**L-FNRII Ferredoxin--NADP reductase, chloroplastic in Zea mays [Q9SLP5]**

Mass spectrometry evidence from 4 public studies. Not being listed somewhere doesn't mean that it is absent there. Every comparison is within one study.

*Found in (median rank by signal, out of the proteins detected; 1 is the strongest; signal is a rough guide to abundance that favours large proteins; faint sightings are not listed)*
• leaf [#42 of 1500 (3 studies, 42 to 600)]

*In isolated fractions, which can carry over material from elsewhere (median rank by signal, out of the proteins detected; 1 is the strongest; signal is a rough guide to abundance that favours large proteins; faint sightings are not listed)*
• leaf, depleted of abundant proteins [#32 of 2100 (1 study)]

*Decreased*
• drought (10 days) vs well-watered, in inbred B73, in RuBisCO-depleted leaf extracts of maize inbred B73: 2.3× (n=3)
• PEG osmotic stress vs control in tolerant line, in leaves of popcorn maize seedlings of the osmotic-tolerant inbred line 1824-2: 3.6× (n=3)
• PEG osmotic stress vs control in sensitive line, in leaves of popcorn maize seedlings of the osmotic-sensitive inbred line 1877-3: 9.4× (n=3)